== Small molecules and lipids in blood plasma of sedentary adult male F344 rats ==

Blood plasma was collected from male Fischer 344 rats, six months old at the start of the study, that served as sedentary controls in a treadmill endurance-training study. The controls were placed on a non-moving treadmill on the same schedule as the trained rats. Metabolites were profiled by untargeted reversed-phase LC-MS in positive ion mode, which favours lipids and less polar small molecules.

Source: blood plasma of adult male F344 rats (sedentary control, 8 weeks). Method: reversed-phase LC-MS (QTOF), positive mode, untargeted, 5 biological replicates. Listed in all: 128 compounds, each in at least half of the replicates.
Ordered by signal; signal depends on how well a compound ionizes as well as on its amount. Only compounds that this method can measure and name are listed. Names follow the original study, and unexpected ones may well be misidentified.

LPC 20:4; LPC 18:2; LPC 20:3; LPC 18:1; SM 42:2;O2; PC 34:1; PC 36:3; PC 36:2; PC 38:6; PC 40:6; SM 34:2;O2; LPC 16:1; PC 34:2; LPC 17:0; DG 36:3; PC 32:0; PC 36:4.
SM 42:1;O2; PC 34:4; PC 32:2; LPC 14:0; SM 40:1;O2; LPC 20:0; DG 18:1_18:1; PC 35:2; CAR 18:1; PC 32:1; SM 40:2;O2; CAR 16:0; DG 34:2; LPC 15:0; Tryptophan; Glycocholic acid; SM 32:1;O2.
PC 34:3; DG 34:1; PC 30:0; SM 36:2;O2; CAR 18:0; SM 36:1;O2; PC 33:2; CAR 4:0; Sphingosine 1-phosphate; PC 40:8; CAR 2:0; Cholesterol; CAR 5:0; CAR 18:2; Proline; CAR 3:0; SM 36:3;O2.
CAR 14:0; Pantothenic acid; SM 38:1;O2; alpha-Tocopherol; Leucine or Isoleucine; Oleamide; Hippuric acid; Valine; Nicotinamide; CAR 14:1; CAR 16:1; Carnitine; MG 18:1; Leucine; Choline; Indole-3-propionic acid; Uric acid.
CAR 12:0; CAR 6:0; Cytidine; Leu-Pro; gamma-Glutamylleucine; Glycochenodeoxycholic acid; PC 35:3; Sphinganine; Ile-Pro; Glucose; Isoleucine; SM 35:1;O2; Hypoxanthine; Indoleacetic acid; CAR 5:0;OH; CAR 14:2; Biliverdin.
Bilirubin; CAR 20:0; FA 18:2; CAR 10:0; LPE 18:0; CAR 8:0; CAR 10:1; Thyroxine; Citric acid; Glu-Phe; CAR 16:3; Cortisol; CAR 16:2; Pipecolic acid; N-Acetylleucine; gamma-Glutamylmethionine; CAR 12:1.
gamma-Glutamylisoleucine; Pyroglutamic acid; Aminobutyric acid; Sphingosine; Dimethylglycine; Methionine; Alanine; Glycerophosphocholine; Deoxycholic acid; Glutamine; Kynurenine; Uridine; Sebacic acid; Uracil; Inosine; Indole-3-lactic acid; Suberic acid.
5'-Methylthioadenosine; Serotonin; CAR 8:1; Deoxyguanosine; CAR 5:1; 2-Piperidinone; N-Acetylmethionine; Methyl indole-3-acetate; 3-Methoxytyrosine.

The list is led by choline-containing phospholipids, namely lysophosphatidylcholines such as LPC 20:4 and LPC 18:2, diacyl PCs and sphingomyelins. These ionize strongly in positive mode. Diacylglycerols, acylcarnitines and free amino acids appear at lower intensity.